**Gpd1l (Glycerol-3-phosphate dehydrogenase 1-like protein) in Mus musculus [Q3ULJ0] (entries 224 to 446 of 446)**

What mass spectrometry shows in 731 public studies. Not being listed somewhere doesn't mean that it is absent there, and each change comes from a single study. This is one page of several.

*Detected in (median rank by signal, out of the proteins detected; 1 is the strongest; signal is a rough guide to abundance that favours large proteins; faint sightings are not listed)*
- gonadal white adipocytes: #2300 of 7600 (1 study)
- CGR8 cells: #2100 of 6000 (1 study)
- medial prefrontal cortex: #1300 of 2400 (1 study)
- iKras PDAC cells: #1900 of 5100 (1 study)
- MutuDC cells: #2100 of 6400 (1 study)
- blood plasma: #1300 of 2400 (1 study)
- colon crypt stem cells: #1100 of 1600 (1 study)
- activated T cells: #1300 of 2300 (1 study)
- 3T3-L1 adipocytes: #1500 of 3000 (1 study)
- cerebrospinal fluid: #1200 of 1800 (1 study)
- BMA3.1A7 cells: #2100 of 5500 (1 study)
- podocytes: #2100 of 5500 (2 studies, 1600 to 2600)
- ear dermis: #1300 of 2000 (1 study)
- Hepa 1-6 cells: #2200 of 6100 (2 studies, 2000 to 2500)
- BV-2 cells: #2300 of 6200 (3 studies, 2000 to 3800)
- monocytic MDSCs: #1200 of 1900 (1 study)
- lung tumor-derived cells: #1200 of 1800 (1 study)
- skeletal muscle fibers: #1200 of 1800 (1 study)
- GT1-7 cells: #1800 of 3700 (1 study)
- triceps brachii muscle: #1300 of 2000 (1 study)
- activated CD4+ T cells: #2000 of 4600 (2 studies, 1800 to 2300)
- primary hepatocytes: #2100 of 4900 (2 studies, 1400 to 2800)
- bone marrow-derived macrophages (Mus musculus with Mycobacterium avium): #1400 of 2100 (1 study)
- back skin dermis: #1300 of 1900 (1 study)
- 2-cell embryo: #1400 of 2200 (1 study)
- pancreatic epithelial cells: #2200 of 5400 (1 study)
- immortalized macrophages: #2100 of 4900 (1 study)
- lung fibroblasts: #2600 of 7100 (1 study)
- neocortex: #2200 of 5100 (1 study)
- tendon: #1900 of 3600 (1 study)
- LLC cells: #2300 of 5500 (1 study)
- pericytes: #2200 of 5000 (1 study)
- natural killer cells: #2100 of 4600 (2 studies, 1200 to 3000)
- bone marrow monocytes: #2000 of 4100 (1 study)
- T-cell blasts: #2000 of 4100 (1 study)
- pancreatic cancer organoids: #2300 of 5100 (1 study)
- J774A.1 cells: #2600 of 5900 (1 study)
- gastruloids: #2400 of 5000 (1 study)
- osteoclasts: #2000 of 3400 (1 study)
- fibroblasts: #2800 of 6400 (2 studies)
- γδT17 cells: #2700 of 6100 (1 study)
- bEnd.3 cells: #2600 of 5300 (2 studies, 2500 to 2700)
- back skin: #2100 of 3600 (1 study)
- Hoxb8-FL cells: #1800 of 2600 (1 study)
- head: #2700 of 5800 (1 study)
- embryonic stem cells: #2500 of 5000 (20 studies, middle half 2100 to 2900)
- Th17 cells: #2800 of 6000 (1 study)
- forepaw: #2100 of 3500 (1 study)
- lung adenocarcinoma cells: #2700 of 5500 (1 study)
- NIH-3T3 cells: #2900 of 5800 (2 studies, 2600 to 3200)
- posterior presomitic mesoderm: #3200 of 7400 (1 study)
- anterior presomitic mesoderm: #3300 of 7500 (1 study)
- MEF cells: #2800 of 5100 (1 study)
- somites: #3400 of 7500 (1 study)
- liver-recruited macrophages: #2700 of 4600 (1 study)
- embryo: #3000 of 5700 (1 study)
- CLU177 cells: #2600 of 4100 (1 study)
- fetal liver HSPCs: #2500 of 3800 (1 study)
- embryo head: #3500 of 7400 (1 study)
- cardiac outflow tract: #3200 of 6200 (1 study)
- mIMCD3 cells: #3000 of 5400 (1 study)
- embryonic fibroblasts: #3500 of 6900 (12 studies, middle half 2400 to 4300)
- late 1-cell embryo: #3100 of 5200 (2 studies, 2600 to 3500)
- small cell lung cancer cells: #3200 of 5700 (1 study)
- bone marrow inflammatory monocytes: #3500 of 6700 (1 study)
- mammary xenograft tumor (Homo sapiens with Mus musculus): #3900 of 8300 (1 study)
- Neuro-2a cells: #3800 of 7200 (2 studies, 3200 to 4300)
- E0771 cells: #3400 of 6000 (1 study)
- MII oocytes: #3200 of 5200 (2 studies, 2900 to 3500)
- mini-oocytes: #3500 of 6000 (1 study)
- MH22a cells: #3600 of 6300 (1 study)
- pluripotent stem cells: #4000 of 7000 (1 study)
- round spermatids: #4300 of 7000 (1 study)
- spermatocytes: #4400 of 7000 (1 study)
- MIN6 cells: #4900 of 8300 (1 study)

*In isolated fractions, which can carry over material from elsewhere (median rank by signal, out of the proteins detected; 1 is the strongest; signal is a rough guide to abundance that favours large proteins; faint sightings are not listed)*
- cortical neuron neurites, neurites: #250 of 4500 (1 study)
- hippocampus, cytosol: #340 of 7800 (1 study)
- cerebral cortex, cytosol: #360 of 8200 (1 study)
- brain and spinal cord, myelin: #340 of 4400 (1 study)
- brain microvessels, microvascular fragments: #600 of 9100 (1 study)
- cortical neuron soma, soma: #480 of 5800 (1 study)
- heart left ventricle, soluble fraction: #420 of 3800 (1 study)
- gastrocnemius muscle, soluble fraction: #460 of 4300 (1 study)
- striatum, synaptosomes: #640 of 7800 (1 study)
- heart, mitochondria: #410 of 3000 (1 study)
- frontal cortex, synaptosomes: #420 of 3000 (1 study)
- cerebral cortex, synaptosomes: #620 of 6400 (2 studies, 480 to 760)
- brain, synaptoneurosomes: #510 of 4300 (1 study)
- MH-S cells, extracellular vesicles: #580 of 4300 (1 study)
- bone marrow, cytoplasm: #770 of 7300 (1 study)
- hippocampus, synaptosomes: #600 of 3900 (6 studies, 380 to 790)
- cerebral cortex, synaptoneurosomes: #930 of 8600 (1 study)
- brain, synaptosomes: #440 of 1800 (1 study)
- brain, mitochondria: #600 of 3100 (1 study)
- brain, extracellular vesicles: #590 of 2900 (2 studies, 490 to 690)
- striatum synaptosomes, synaptosomes: #550 of 2500 (1 study)
- bone marrow neutrophils, neutrophil extracellular traps: #760 of 4600 (1 study)
- skeletal muscle, soluble fraction: #700 of 3100 (1 study)
- synaptosomes: #700 of 3000 (1 study)
- liver, extracellular matrix: #720 of 2800 (1 study)
- liver, cytoplasm: #1100 of 6600 (1 study)
- cortical neurons, membranes: #630 of 2100 (1 study)
- hippocampus, FACS-sorted mossy fiber synaptosomes: #680 of 2400 (1 study)
- inferior colliculus, synaptosome-enriched P2 fraction: #1000 of 4700 (1 study)
- bone marrow neutrophils, neutrophil extracellular traps (Mus musculus with SFTS virus): #990 of 4200 (1 study)
- bone marrow, membranes: #1400 of 8500 (1 study)
- striatum, synaptic membranes: #850 of 3000 (1 study)
- prefrontal cortex, synaptic membranes: #880 of 3100 (1 study)
- brain, membranes: #1100 of 3800 (3 studies, 320 to 1400)
- brown adipose tissue, mitochondria: #1200 of 4300 (1 study)
- gonadal white adipocytes, culture medium: #1600 of 6900 (1 study)
- heart, membranes: #1400 of 4900 (1 study)
- C2C12 cells, cytoplasm: #1800 of 6900 (1 study)

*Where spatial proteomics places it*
- cytosol: RAW264.7 cells
- plasma membrane (UniProt gives cytoplasm): cortical neurons
- cytoplasm: liver

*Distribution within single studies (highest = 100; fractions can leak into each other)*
- blastocyst 100, morula 83, 8-cell embryo 13, 4-cell embryo 9
- left ventricle 100, right ventricle 97, left atrium 42, right atrium 37
- brain 100, kidney 47, liver 42
- spleen 100, kidney 12, thymus 8, lung 7
- morula 100, blastocyst 93, 8-cell embryo 45, 4-cell embryo 18, down to MII oocytes 2
- skeletal muscle 100, muscle-tendon junction 94, tendon 44
- microglia 100, cultured microglia 35, BV-2 cells 14
- brain 100, kidney 56, liver 53
- brain 100, stomach 86, heart 74, skeletal muscle 63, down to bone marrow 35
- dorsal root ganglion 100, sciatic nerve 98, dorsal spinal cord 93, paw skin 37
- fractions of neural stem cells: cytosol 100, whole 53, nucleus 30
- fractions of 4T1 cells: large extracellular vesicles 100, blebbisomes 62, small extracellular vesicles 51, 2800 g pellet 49, down to motile vesicles 24

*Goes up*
- 8-cell embryo vs 4-cell embryo — 8-cell embryos from C57BL/6J female x PWK/PhJ male mice vs 4-cell embryos from C57BL/6J female x PWK/PhJ male mice — 15× (n=2)
- 8-cell embryo vs 4-cell embryo — mouse oocytes and preimplantation embryos — 2.5× (n=3)
- trametinib plus nintedanib (3 days) vs untreated — secreted proteins in concentrated culture supernatant of mouse 9091 pancreatic cancer cells — quantified only in 9091 day 3 (n=3)
- trametinib plus nintedanib (7 days) vs untreated — secreted proteins in concentrated culture supernatant of mouse 9091 pancreatic cancer cells — quantified only in 9091 day 7 (n=3)
- rapamycin vs no rapamycin, both with anti-IgM + anti-CD40 + IL-4 — primary B cells from mouse lymph nodes, activated in culture — 1.6× (n=3)
- TLR9 ligand added vs none, in wild-type B cells stimulated with anti-IgM and anti-CD40 — splenic CD23+ B cells from mice, purified and stimulated in vitro — 1.5× (n=4)
- TLR9 ligand added vs none, in Rock1 knockout B cells stimulated with anti-IgM and anti-CD40 — splenic CD23+ B cells from mice, purified and stimulated in vitro — 1.6× (n=4)
- blastocyst vs full-grown oocyte — blastocysts from C57BL/6J female x PWK/PhJ male mice, cultured in vitro from 8-cell embryos vs full-grown oocytes of C57BL/6J female mice — quantified only in Blastocyst (n=2)
- day 3 vs day 0 of reprogramming, wild-type — mouse embryonic fibroblasts and early iPSC colonies during reprogramming with Yamanaka factors — 1.9× (n=3)
- day 3 vs day 0 of reprogramming, CYLD-deficient — mouse embryonic fibroblasts and early iPSC colonies during reprogramming with Yamanaka factors — 3.2× (n=3)
- epiblast-like stem cells (72 h) vs 2iL ground state — mouse E14Tg2a embryonic stem cells — 1.8× (n=3)
- 2iL to serum/LIF for 1 day vs 2iL — mouse E14Tg2a embryonic stem cells — 2.1× (n=3)
- 2iL to serum/LIF for 3 days vs 2iL — mouse E14Tg2a embryonic stem cells — 2.4× (n=3)
- 2iL to serum/LIF for 7 days vs 2iL — mouse E14Tg2a embryonic stem cells — 2× (n=3); this study has 3 more such comparisons
- day 4 neutrophils vs day 0 progenitors, control cells — neutrophils differentiated from mouse Hoxb8 cells for 4 days vs mouse Hoxb8 cell-derived progenitors, before differentiation — 2.8× (n=3)
- 4 weeks vs 1 week of age — kidney of C57BL/6J mice — 2× (n=10)
- late 2-cell embryo vs late 1-cell embryo — mouse oocytes and preimplantation embryos — 3× (n=3)
- postnatal day 1 vs embryonic day 15.5, wild type — whole lenses of postnatal day 1 C57BL/6J mice vs whole lenses of embryonic day 15.5 C57BL/6J mice — 1.4× (n=3)
- postnatal day 30 vs postnatal day 1, wild type — whole lenses of postnatal day 30 C57BL/6J mice vs whole lenses of postnatal day 1 C57BL/6J mice — 2.2× (n=3)
- 4 weeks vs 1 week of age — liver of C57BL/6J mice — 1.6× (n=10)
- long-acting glucagon analogue vs vehicle, chow diet — liver of mice — 1.7× (n=4)
- tirapazamine-resistant subline (kept in 5 µM tirapazamine) vs parental line — mouse MH22a hepatoma cells — 1.3× (n=3)
- monocytic MDSC vs TAM — purified monocytic myeloid-derived suppressor cells differentiated ex vivo from bone marrow of C57BL/6 mice vs ex vivo differentiated bone marrow-derived myeloid cells of C57BL/6 mice cultured in B16F0-MCSF conditioned medium — 3.6× (n=3)
- morula vs 8-cell embryo — mouse oocytes and pre-implantation embryos, zona pellucida removed — 6.4× (n=2)
- morula vs 8-cell embryo — mouse oocytes and preimplantation embryos — 2.2× (n=3)
- E15.5 vs E14 — neocortex lysate of CD-1 mice — 2.2× (n=3)
- P0 vs E17 — neocortex lysate of CD-1 mice — 1.9× (n=3)
- DMXAA (4 h) vs DMSO — serum-free conditioned medium of mouse RAW264.7 macrophage cells — 1.8× (n=3)
- AdipoR1 knockout vs wild type — neural retina of mice — 1.5× (n=6)
- round spermatids vs late diplotene spermatocytes — sorted male germ cells from mouse testis — 3.7× (n=3)
- 4 weeks vs 1 week of age — spleen of C57BL/6J mice — 2.6× (n=10)
- high-fat diet vs control diet — subcutaneous white adipose tissue of adult male C57BL/6 mice — 4.2× (n=6)
- Mov10l1 conditional knockout vs littermate control — testes of adult mice — 1.5× (n=5)

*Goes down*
- Lactobacillus reuteri lysate vs untreated, day 8 of differentiation — 3T3-L1 adipocytes differentiated in culture — 1.8× (n=4)
- high-fat diet vs regular chow diet, 3 months — aorta of Ldlr-deficient mice — 1.8× (n=4)
- LPS + IL-4 stimulation vs naive — primary B cells from mouse lymph nodes, activated in culture — 2.7× (n=3)
- activated vs naive — primary B cells from mouse lymph nodes — 1.8× (n=3)
- LPS and IL-4 (24 h) vs naive — CD19+ B cells sorted from lymph nodes of adult C57BL/6 mice — 2.4× (n=3)
- anti-CD40 + IL-4 (40 h) vs naive — B cells purified from lymph nodes of adult C57BL/6 mice — 4.9× (n=3)
- anti-IgM (40 h) vs naive — B cells purified from lymph nodes of adult C57BL/6 mice — 3.8× (n=3)
- anti-IgM + anti-CD40 (40 h) vs naive — B cells purified from lymph nodes of adult C57BL/6 mice — 5.4× (n=3)
- anti-IgM + anti-CD40 + IL-4 (40 h) vs naive — B cells purified from lymph nodes of adult C57BL/6 mice — 7.5× (n=3)
- anti-IgM + IL-4 (40 h) vs naive — B cells purified from lymph nodes of adult C57BL/6 mice — 7.5× (n=3)
- Compound 27 Elovl1 inhibitor (7 days) vs vehicle — membrane fraction of bone marrow cells from INR leukemic mice co-cultured with bone marrow endothelial cells — 1.6× (n=3)
- sorafenib vs DMSO — C2C12 mouse myotubes — 3.7× (n=3)
- CD3/CD28 activation for 48 h vs non-stimulated, empty vector — primary CD4+ T cells from mice transduced with an empty vector — 1.5× (n=4)
- CD3/CD28 stimulation for 48 h vs not stimulated, Foxk1 knockout — CD8+ T cells from wild-type mice — 2.8× (n=4)
- DSS colitis day 10 vs healthy — decellularized extracellular matrix of colon from mice — 1.9× (n=5)
- wild-type C. rodentium-attached cells (6 dpi) vs uninfected — EpCAM+ colonic epithelial cells sorted from distal colon of C57BL/6 mice — 2.2× (n=3)
- CRM12 C. rodentium-attached cells (6 dpi) vs uninfected — EpCAM+ colonic epithelial cells sorted from distal colon of C57BL/6 mice — 2× (n=3)
- CYLD-deficient vs wild-type, day 3 of reprogramming — mouse embryonic fibroblasts and early iPSC colonies during reprogramming with Yamanaka factors — 1.8× (n=3)
- dTAG-V1 (24 h) vs DMSO — ZFP143-FKBP knock-in E14 mouse embryonic stem cells — 2× (n=4)
- 8 weeks high-fat diet vs 8 weeks regular chow — epididymal visceral white adipose tissue of mice — 5× (n=5)
- 4 weeks high-fat diet then 4 weeks chow vs 8 weeks regular chow — epididymal visceral white adipose tissue of mice — 2.9× (n=5)
- 72 h vs 0 h — mouse embryonic stem cell-derived gastruloids — 1.7× (n=3)
- 96 h vs 0 h — mouse embryonic stem cell-derived gastruloids — 1.5× (n=3)
- 120 h vs 0 h — mouse embryonic stem cell-derived gastruloids — 1.5× (n=3)
- Rbm20-R636Q homozygous (DCM) vs wild type, both given PBS — hearts of mice — 1.3× (n=4)
- Rbm20 R636Q knock-in vs wild type — NP-40 soluble fraction of left ventricles of 14-17 week old mice — 1.4× (n=6)
- Pam3CSK4 (100 ng/mL, 6 h) vs untreated — immortalized bone-marrow-derived macrophages from mice — 1.5× (n=3)
- extracellular Kdo2-lipid A (1 ng/mL, 24 h) vs untreated — immortalized bone-marrow-derived macrophages from mice — 1.8× (n=3)
- Pam3CSK4 priming then transfected Kdo2-lipid A vs untreated — immortalized bone-marrow-derived macrophages from mice — 1.7× (n=3)
- Pam3CSK4 priming then transfected lipid IVa vs untreated — immortalized bone-marrow-derived macrophages from mice — 2× (n=3)
- high-fat diet-induced obesity vs chow-fed control — inguinal white adipose tissue of adult male C57BL/6J mice — 1.9× (n=5)
- wild-type Citrobacter rodentium infection vs uninfected — intestinal epithelial cells isolated from the colon of mice — 1.6× (n=2)
- DEN-induced tumor vs saline-treated liver — mitochondria isolated from liver of adult C3H/HeJ mice — 2.2× (n=8)
- high-fat diet vs normal chow, wild type — liver of mice — 3.6× (n=5)
- APP NL-G-F knock-in vs wild type, 12 months old — CD11b-positive microglia isolated from cerebrum of mice — 1.6× (n=3)
- 24 h activation with anti-CD3/CD28 vs resting, young mice — naive CD4+ T cells purified from spleens of mice — 2× (n=3)
- Pkp2 conditional knockout vs control — right ventricle of mice — 1.4× (n=5)
- high-fat diet, L-NAME and chronic hypoxia vs standard chow diet — right ventricle of adult mice — 1.6× (n=4)

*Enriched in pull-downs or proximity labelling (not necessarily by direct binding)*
- 10 µM sterculic acid vs vehicle, no LPS — streptavidin pull-downs of biotin-tetrazine clicked proteins from mouse DC2.4 dendritic cells — 2.3× (n=3)
- 10 µM sterculic acid vs vehicle, both after 100 ng/mL LPS for 24 h — streptavidin pull-downs of biotin-tetrazine clicked proteins from mouse DC2.4 dendritic cells — 2.6× (n=3)
- ATG7(2) pull-down vs empty vector pull-down — anti-FLAG pull-downs from Atg7 knockout mouse embryonic fibroblasts — quantified only in ATG7(2) bait (n=3)

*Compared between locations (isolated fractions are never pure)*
- MoVes vs small EVs — extracellular vesicles from mouse 4T1 breast cancer cells — 1.8× lower (n=3)
- MoVes vs large EVs — extracellular vesicles from mouse 4T1 breast cancer cells — 4.7× lower (n=3)
- brain capillary fraction vs whole brain lysate — Mus musculus — 3.7× lower (n=4)
- isolated brain endothelial cells vs full brain tissue — Mus musculus — 3.1× lower (n=4)
- cerebellum vs frontal cortex — Mus musculus — 1.7× lower (n=8)
- GFP-positive interneurons vs GFP-negative cells, both sham — Mus musculus — 1.7× lower (n=6)
- cTECs vs mTECs — Mus musculus — 1.3× higher (n=3)
- kidney vs brain — Mus musculus — 2.2× lower (n=2)
- kidney vs brain — Mus musculus — 1.8× lower (n=2)
- left atrium vs left ventricle — heart tissue of mice — 2.2× lower (n=3)
- liver vs brain — Mus musculus — 2.4× lower (n=2)
- liver vs brain — Mus musculus — 1.9× lower (n=2)
- lung vs kidney — Mus musculus — 2× lower (n=3)
- lung vs liver, ZT10 — Mus musculus nuclear extract — 1.9× lower (n=3)
- mesangial cells vs endothelial cells — Mus musculus — 1.8× lower (n=5)
- nucleus vs cytosol — mouse neural stem cells — 2.9× lower (n=4)
- right atrium vs right ventricle — heart tissue of mice — 2.5× lower (n=3)
- exosomes vs parental cell lysate — Mus musculus T-cell blasts — 2.1× lower (n=3)
- tendon vs central muscle — soleus muscle of mice, dissected into parts — 2.2× lower (n=4)
- tendon vs muscle-tendon junction — soleus muscle of mice, dissected into parts — 2.3× lower (n=4)
- thymus vs spleen — Mus musculus — 14× lower (n=3)